Title: ccoN2 cytochrome-c oxidase in Pseudomonas aeruginosa

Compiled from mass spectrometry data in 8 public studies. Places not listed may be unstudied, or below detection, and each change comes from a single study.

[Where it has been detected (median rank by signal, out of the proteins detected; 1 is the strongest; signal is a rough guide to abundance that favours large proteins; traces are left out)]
cultured cells (Pseudomonas aeruginosa with Pseudomonas phage WCHPA-P1) | #260 of 3400 (1 study)
cultured cells | #1300 of 2800 (7 studies, 770 to 2500)
intracellular in epithelial cells (Pseudomonas aeruginosa with Homo sapiens) | #1600 of 4200 (1 study)

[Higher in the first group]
oxaborole-resistant mutant 10 vs wild type — Pseudomonas aeruginosa cultured in LB medium to early stationary phase — 1.7x (n=4)
oxaborole-resistant mutant 11 vs wild type — Pseudomonas aeruginosa cultured in LB medium to early stationary phase — 1.5x (n=4)

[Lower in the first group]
hydrogen peroxide (2 h) vs untreated 2 h control — Pseudomonas aeruginosa clinical isolate LESB58 grown in cation-adjusted Mueller-Hinton broth — 15x (n=4)
10 µM D3 vs DMSO — Pseudomonas aeruginosa PAO1 cells — 1.6x (n=4)